Sus scrofa ADPRH (ADP-ribosylarginine hydrolase)

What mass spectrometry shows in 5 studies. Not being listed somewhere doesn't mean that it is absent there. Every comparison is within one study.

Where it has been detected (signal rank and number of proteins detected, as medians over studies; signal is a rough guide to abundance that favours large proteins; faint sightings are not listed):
• granulosa cells: no. 2300 of 4300 (1 study)
• longissimus dorsi muscle: no. 2500 of 5100 (1 study)
• skeletal muscle: no. 2100 of 3000 (1 study)
• liver: no. 3900 of 5600 (1 study)
• pancreatic ductal organoids: no. 4900 of 8300 (1 study)

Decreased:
• longissimus dorsi muscle of large-body Lijiang pigs | 6 months vs 0 months old, large-body Lijiang pigs | 1.7× (n=3)